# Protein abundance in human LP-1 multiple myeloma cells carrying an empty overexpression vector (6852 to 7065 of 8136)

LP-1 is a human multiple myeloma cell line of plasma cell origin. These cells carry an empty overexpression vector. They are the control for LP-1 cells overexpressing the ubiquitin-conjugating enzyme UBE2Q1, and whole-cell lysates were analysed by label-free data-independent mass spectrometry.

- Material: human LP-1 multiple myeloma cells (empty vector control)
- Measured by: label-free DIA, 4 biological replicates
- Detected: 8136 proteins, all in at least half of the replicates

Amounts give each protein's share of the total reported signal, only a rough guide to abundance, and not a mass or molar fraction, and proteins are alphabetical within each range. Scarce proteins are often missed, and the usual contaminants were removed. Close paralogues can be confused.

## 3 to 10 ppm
- ABHD15 Protein ABHD15 [Q6UXT9]
- ABHD5 1-acylglycerol-3-phosphate O-acyltransferase ABHD5 [Q8WTS1]
- ABL1 Tyrosine-protein kinase ABL1 [P00519]
- ADGRL2 Adhesion G protein-coupled receptor L2 [O95490]
- AGGF1 Angiogenic factor with G patch and FHA domains 1 [Q8N302]
- AKTIP AKT-interacting protein [Q9H8T0]
- ALKBH1 Nucleic acid dioxygenase ALKBH1 [Q13686]
- ALKBH6 Probable RNA/DNA demethylase ALKBH6 [Q3KRA9]
- ANAPC15 Anaphase-promoting complex subunit 15 [P60006]
- ANGEL2 Protein angel homolog 2 [Q5VTE6]
- AP1AR AP-1 complex-associated regulatory protein [Q63HQ0]
- AP5S1 AP-5 complex subunit sigma-1 [Q9NUS5]
- APBB1IP Amyloid beta A4 precursor protein-binding family B member 1-interacting protein [Q7Z5R6]
- ARL2BP ADP-ribosylation factor-like protein 2-binding protein [Q9Y2Y0]
- ATRIP ATR-interacting protein [Q8WXE1]
- BCL11A BCL11 transcription factor A [Q9H165]
- BMP8B Bone morphogenetic protein 8B [P34820]
- BNIP2 BCL2/adenovirus E1B 19 kDa protein-interacting protein 2 [Q12982]
- BRF1 Transcription factor IIIB 90 kDa subunit [Q92994]
- BTBD2 BTB/POZ domain-containing protein 2 [Q9BX70]
- C1GALT1C1 C1GALT1-specific chaperone 1 [Q96EU7]
- C2CD2L Phospholipid transfer protein C2CD2L [O14523]
- C3orf38 Uncharacterized protein C3orf38 [Q5JPI3]
- CA13 Carbonic anhydrase 13 [Q8N1Q1]
- CD200R1 Cell surface glycoprotein CD200 receptor 1 [Q8TD46]
- CDC25C M-phase inducer phosphatase 3 [P30307]
- CDH6 Cadherin-6 [P55285]
- CDHR1 Cadherin-related family member 1 [Q96JP9]
- CDKN2A Tumor suppressor ARF [Q8N726]
- CEBPB CCAAT/enhancer-binding protein beta [P17676]
- CENPI Centromere protein I [Q92674]
- CFAP418 Cilia- and flagella-associated protein 418 [Q96NL8]
- CGN Cingulin [Q9P2M7]
- CHST12 Carbohydrate sulfotransferase 12 [Q9NRB3]
- CKAP2L Cytoskeleton-associated protein 2-like [Q8IYA6]
- CPNE7 Copine-7 [Q9UBL6]
- CRIPT Cysteine-rich PDZ-binding protein [Q9P021]
- CTDSP1 Carboxy-terminal domain RNA polymerase II polypeptide A small phosphatase 1 [Q9GZU7]
- DCAF4 DDB1- and CUL4-associated factor 4 [Q8WV16]
- DDX11 ATP-dependent DNA helicase DDX11 [Q96FC9]
- DERL3 Derlin-3 [Q96Q80]
- DESI2 Deubiquitinase DESI2 [Q9BSY9]
- DHRS2 Dehydrogenase/reductase SDR family member 2, mitochondrial [Q13268]
- DNAJC12 DnaJ homolog subfamily C member 12 [Q9UKB3]
- DNMT3B DNA (cytosine-5)-methyltransferase 3B [Q9UBC3]
- DTNB Dystrobrevin beta [O60941]
- ENGASE Cytosolic endo-beta-N-acetylglucosaminidase [Q8NFI3]
- EVI5L EVI5-like protein [Q96CN4]
- F10 Coagulation factor X [P00742]
- FABP6 Gastrotropin [P51161]
- FAM234B Protein FAM234B [A2RU67]
- FAM83G Protein FAM83G [A6ND36]
- FAM89B Leucine repeat adapter protein 25 [Q8N5H3]
- FBH1 F-box DNA helicase 1 [Q8NFZ0]
- FBXL19 F-box/LRR-repeat protein 19 [Q6PCT2]
- FCMR Immunoglobulin mu Fc receptor [O60667]
- FEZ2 Fasciculation and elongation protein zeta-2 [Q9UHY8]
- FHIT Bis(5'-adenosyl)-triphosphatase [P49789]
- FIRRM FIGNL1-interacting regulator of recombination and mitosis [Q9NSG2]
- FOXJ2 Forkhead box protein J2 [Q9P0K8]
- FOXP2 Forkhead box protein P2 [O15409]
- FRMD6 FERM domain-containing protein 6 [Q96NE9]
- GDPGP1 GDP-D-glucose phosphorylase 1 [Q6ZNW5]
- GEN1 Flap endonuclease GEN homolog 1 [Q17RS7]
- GGNBP2 Gametogenetin-binding protein 2 [Q9H3C7]
- GLB1L2 Beta-galactosidase-1-like protein 2 [Q8IW92]
- GLIPR1 Glioma pathogenesis-related protein 1 [P48060]
- GNPTAB N-acetylglucosamine-1-phosphotransferase subunits alpha/beta [Q3T906]
- GPANK1 G patch domain and ankyrin repeat-containing protein 1 [O95872]
- GRAMD1A Protein Aster-A [Q96CP6]
- HDAC8 Histone deacetylase 8 [Q9BY41]
- HERPUD1 Homocysteine-responsive endoplasmic reticulum-resident ubiquitin-like domain member 1 protein [Q15011]
- HPS5 BLOC-2 complex member HPS5 [Q9UPZ3]
- HPSE Heparanase [Q9Y251]
- HROB Homologous recombination OB-fold protein [Q8N3J3]
- IFT20 Intraflagellar transport protein 20 homolog [Q8IY31]
- IQSEC1 IQ motif and SEC7 domain-containing protein 1 [Q6DN90]
- ITGA2 Integrin alpha-2 [P17301]
- ITPKB Inositol-trisphosphate 3-kinase B [P27987]
- JRK Jerky protein homolog [O75564]
- JUN Transcription factor Jun [P05412]
- KCTD1 BTB/POZ domain-containing protein KCTD1 [Q719H9]
- KIF3A Kinesin-like protein KIF3A [Q9Y496]
- KLHL36 Kelch-like protein 36 [Q8N4N3]
- KXD1 KxDL motif-containing protein 1 [Q9BQD3]
- LAMC1 Laminin subunit gamma-1 [P11047]
- LCAT Phosphatidylcholine-sterol acyltransferase [P04180]
- LIMK2 LIM domain kinase 2 [P53671]
- LMTK2 Serine/threonine-protein kinase LMTK2 [Q8IWU2]
- LRP10 Low-density lipoprotein receptor-related protein 10 [Q7Z4F1]
- LRRC42 Leucine-rich repeat-containing protein 42 [Q9Y546]
- LZTR1 Leucine-zipper-like transcriptional regulator 1 [Q8N653]
- MAGEB1 Melanoma-associated antigen B1 [P43366]
- MAP3K11 Mitogen-activated protein kinase kinase kinase 11 [Q16584]
- MAP4K2 Mitogen-activated protein kinase kinase kinase kinase 2 [Q12851]
- MAPDA N6-Methyl-AMP deaminase [Q6DHV7]
- MBD4 Methyl-CpG-binding domain protein 4 [O95243]
- MELK Maternal embryonic leucine zipper kinase [Q14680]
- MLLT10 Protein AF-10 [P55197]
- MR1 Major histocompatibility complex class I-related protein 1 [Q95460]
- MRPL52 Large ribosomal subunit protein mL52 [Q86TS9]
- MTERF4 Transcription termination factor 4, mitochondrial [Q7Z6M4]
- MTMR9 Myotubularin-related protein 9 [Q96QG7]
- MTRF1 Peptide chain release factor 1, mitochondrial [O75570]
- MTSS2 Protein MTSS 2 [Q765P7]
- MUS81 Structure-specific endonuclease subunit MUS81 [Q96NY9]
- NAT1 Arylamine N-acetyltransferase 1 [P18440]
- NBR1 Next to BRCA1 gene 1 protein [Q14596]
- NDEL1 Nuclear distribution protein nudE-like 1 [Q9GZM8]
- NEURL4 Neuralized-like protein 4 [Q96JN8]
- OMA1 Metalloendopeptidase OMA1, mitochondrial [Q96E52]
- OTUD1 OTU domain-containing protein 1 [Q5VV17]
- PCOLCE2 Procollagen C-endopeptidase enhancer 2 [Q9UKZ9]
- PDLIM2 PDZ and LIM domain protein 2 [Q96JY6]
- PDSS1 All trans-polyprenyl-diphosphate synthase PDSS1 [Q5T2R2]
- PER1 Period circadian protein homolog 1 [O15534]
- PHKA1 Phosphorylase b kinase regulatory subunit alpha, skeletal muscle isoform [P46020]
- PHLPP1 PH domain leucine-rich repeat-containing protein phosphatase 1 [O60346]
- PLCL2 Inactive phospholipase C-like protein 2 [Q9UPR0]
- PLEKHA8 Pleckstrin homology domain-containing family A member 8 [Q96JA3]
- PLEKHB2 Pleckstrin homology domain-containing family B member 2 [Q96CS7]
- PLXNA1 Plexin-A1 [Q9UIW2]
- POMGNT1 Protein O-linked-mannose beta-1,2-N-acetylglucosaminyltransferase 1 [Q8WZA1]
- PPP1R16B Protein phosphatase 1 regulatory inhibitor subunit 16B [Q96T49]
- PPP2R3C Serine/threonine-protein phosphatase 2A regulatory subunit B'' subunit gamma [Q969Q6]
- PPP4R4 Serine/threonine-protein phosphatase 4 regulatory subunit 4 [Q6NUP7]
- PRICKLE3 Prickle planar cell polarity protein 3 [O43900]
- PTGS1 Prostaglandin G/H synthase 1 [P23219]
- PTPN12 Tyrosine-protein phosphatase non-receptor type 12 [Q05209]
- PUS10 tRNA pseudouridine synthase Pus10 [Q3MIT2]
- R3HDM2 R3H domain-containing protein 2 [Q9Y2K5]
- RAPGEF2 Rap guanine nucleotide exchange factor 2 [Q9Y4G8]
- RCHY1 RING finger and CHY zinc finger domain-containing protein 1 [Q96PM5]
- RFWD3 E3 ubiquitin-protein ligase RFWD3 [Q6PCD5]
- RFX3 Transcription factor RFX3 [P48380]
- RHBDF2 Inactive rhomboid protein 2 [Q6PJF5]
- RNF13 E3 ubiquitin-protein ligase RNF13 [O43567]
- RNF14 E3 ubiquitin-protein ligase RNF14 [Q9UBS8]
- RNF41 E3 ubiquitin-protein ligase NRDP1 [Q9H4P4]
- RPL22L1 Ribosomal protein eL22-like [Q6P5R6]
- RPUSD4 Pseudouridylate synthase RPUSD4, mitochondrial [Q96CM3]
- RRAS2 Ras-related protein R-Ras2 [P62070]
- RUNX1T1 Protein CBFA2T1 [Q06455]
- RWDD2B RWD domain-containing protein 2B [P57060]
- S100A8 Protein S100-A8 [P05109]
- SAPCD2 Suppressor APC domain-containing protein 2 [Q86UD0]
- SCAPER S phase cyclin A-associated protein in the endoplasmic reticulum [Q9BY12]
- SCLT1 Sodium channel and clathrin linker 1 [Q96NL6]
- SEMA4B Semaphorin-4B [Q9NPR2]
- SENP8 Sentrin-specific protease 8 [Q96LD8]
- SEPTIN10 Septin-10 [Q9P0V9]
- SEPTIN5 Septin-5 [Q99719]
- SERPINA10 Protein Z-dependent protease inhibitor [Q9UK55]
- SFMBT2 Scm-like with four MBT domains protein 2 [Q5VUG0]
- SGSH N-sulphoglucosamine sulphohydrolase [P51688]
- SH2D3C SH2 domain-containing protein 3C [Q8N5H7]
- SH3BP5L SH3 domain-binding protein 5-like [Q7L8J4]
- SKP2 S-phase kinase-associated protein 2 [Q13309]
- SLC20A2 Sodium-dependent phosphate transporter 2 [Q08357]
- SLC25A30 Kidney mitochondrial carrier protein 1 [Q5SVS4]
- SLC25A36 Solute carrier family 25 member 36 [Q96CQ1]
- SLC38A1 Sodium-coupled neutral amino acid symporter 1 [Q9H2H9]
- SLC39A6 Zinc transporter ZIP6 [Q13433]
- SLC4A2 Anion exchange protein 2 [P04920]
- SLC9A9 Sodium/hydrogen exchanger 9 [Q8IVB4]
- SMTN Smoothelin [P53814]
- SOHLH1 Spermatogenesis- and oogenesis-specific basic helix-loop-helix-containing protein 1 [Q5JUK2]
- SP3 Transcription factor Sp3 [Q02447]
- SP4 Transcription factor Sp4 [Q02446]
- SPATS2L SPATS2-like protein [Q9NUQ6]
- ST3GAL2 CMP-N-acetylneuraminate-beta-galactosamide-alpha-2,3-sialyltransferase 2 [Q16842]
- STARD9 StAR-related lipid transfer protein 9 [Q9P2P6]
- STAT4 Signal transducer and activator of transcription 4 [Q14765]
- STXBP4 Syntaxin-binding protein 4 [Q6ZWJ1]
- TAPT1 Transmembrane anterior posterior transformation protein 1 homolog [Q6NXT6]
- TATDN2 3'-5' RNA nuclease TATDN2 [Q93075]
- TCHP Trichoplein keratin filament-binding protein [Q9BT92]
- TENT5C Terminal nucleotidyltransferase 5C [Q5VWP2]
- TEX2 Testis-expressed protein 2 [Q8IWB9]
- TGIF2 Homeobox protein TGIF2 [Q9GZN2]
- TGOLN2 Trans-Golgi network integral membrane protein 2 [O43493]
- THAP4 Peroxynitrite isomerase THAP4 [Q8WY91]
- TK2 Thymidine kinase 2, mitochondrial [O00142]
- TMEM237 Transmembrane protein 237 [Q96Q45]
- TMEM41A Transmembrane protein 41A [Q96HV5]
- TMEM41B Transmembrane protein 41B [Q5BJD5]
- TMEM50A Transmembrane protein 50A [O95807]
- TMEM63B Mechanosensitive cation channel TMEM63B [Q5T3F8]
- TMLHE Trimethyllysine dioxygenase, mitochondrial [Q9NVH6]
- TRMT10A tRNA methyltransferase 10 homolog A [Q8TBZ6]
- TRO Trophinin [Q12816]
- TSC22D2 TSC22 domain family protein 2 [O75157]
- TSPYL5 Testis-specific Y-encoded-like protein 5 [Q86VY4]
- TTC17 Tetratricopeptide repeat protein 17 [Q96AE7]
- TTC7A Tetratricopeptide repeat protein 7A [Q9ULT0]
- TTL Tubulin--tyrosine ligase [Q8NG68]
- TTPAL Alpha-tocopherol transfer protein-like [Q9BTX7]
- TUBGCP5 Gamma-tubulin complex component 5 [Q96RT8]
- UPF3A Regulator of nonsense transcripts 3A [Q9H1J1]
- UPP1 Uridine phosphorylase 1 [Q16831]
- USP1 Ubiquitin carboxyl-terminal hydrolase 1 [O94782]
- UVSSA UV-stimulated scaffold protein A [Q2YD98]
- WDFY3 WD repeat and FYVE domain-containing protein 3 [Q8IZQ1]
- WDR73 Integrator complex assembly factor WDR73 [Q6P4I2]
- WNT5A Protein Wnt-5a [P41221]
- WWC1 Protein KIBRA [Q8IX03]
- XRCC3 DNA repair protein XRCC3 [O43542]
- YIPF6 Protein YIPF6 [Q96EC8]
- ZBTB40 Zinc finger and BTB domain-containing protein 40 [Q9NUA8]
- ZFYVE26 Zinc finger FYVE domain-containing protein 26 [Q68DK2]
- ZNF184 Zinc finger protein 184 [Q99676]
- ZNF195 Zinc finger protein 195 [O14628]
- ZNF22 Zinc finger protein 22 [P17026]
- ZNF652 Zinc finger protein 652 [Q9Y2D9]